## Rattus norvegicus Cars2 cysteine--tRNA ligase

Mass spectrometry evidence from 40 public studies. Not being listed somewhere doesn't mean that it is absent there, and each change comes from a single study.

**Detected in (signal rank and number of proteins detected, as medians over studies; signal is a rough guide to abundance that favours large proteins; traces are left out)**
heart [#1300 of 4400 (7 studies, 1200 to 2900)]
left ventricle [#1500 of 5400 (1 study)]
right ventricle [#1500 of 5300 (1 study)]
heart left ventricle [#1300 of 3300 (4 studies, 750 to 1500)]
kidney [#2400 of 7300 (3 studies, 2300 to 2900)]
kidney tubules [#2200 of 5900 (1 study)]
cerebellar white matter [#2000 of 4900 (1 study)]
nucleus accumbens [#2200 of 5900 (2 studies, 1800 to 2700)]
right atrium [#2200 of 5700 (1 study)]
hippocampus [#2600 of 8000 (3 studies, 2600 to 3200)]
left atrium [#2300 of 5600 (1 study)]
frontal cortex [#2400 of 5800 (2 studies, 1100 to 3800)]
cerebellum molecular layer [#2300 of 5100 (1 study)]
liver [#2100 of 3900 (6 studies, 780 to 2300)]
Sertoli cells [#2300 of 4400 (1 study)]
glomerulus [#2800 of 6200 (1 study)]
medial amygdala [#2500 of 4500 (1 study)]
spermatocytes [#2600 of 4300 (1 study)]
cortical neurons [#2900 of 4700 (1 study)]
spinal cord [#3400 of 6700 (2 studies, 2700 to 4200)]
brain [#2700 of 3900 (3 studies, 2200 to 3100)]
spermatids [#2900 of 4200 (1 study)]
INS-1E cells [#4500 of 10000 (1 study)]
trigeminal ganglion [#3100 of 4800 (1 study)]
atrial cardiomyocytes [#3000 of 4400 (1 study)]
neurointermediate lobe of pituitary [#4600 of 7400 (2 studies, 4500 to 4700)]
primitive heart tube [#4800 of 7100 (1 study)]
heart primordium [#4800 of 7200 (1 study)]

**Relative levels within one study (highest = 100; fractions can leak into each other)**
left ventricle 100, right ventricle 82, right atrium 44, left atrium 37
kidney 100, skeletal muscle 56, lung 33, testis 31
fractions of INS-1E cells: membranes 100, whole 56, nucleus 23

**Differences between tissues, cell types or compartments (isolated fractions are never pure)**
nucleus vs total lysate, in Rattus norvegicus INS-1E cells: 2.5× lower (n=3)
left atrium vs left ventricle, in heart tissue of rats: 2.5× lower (n=3)
lung vs kidney, in Rattus norvegicus: 3.2× lower (n=4)
right atrium vs right ventricle, in heart tissue of rats: 1.8× lower (n=3)
leg muscle vs kidney, in Rattus norvegicus: 1.7× lower (n=4)
testis vs kidney, in Rattus norvegicus: 3.2× lower (n=4)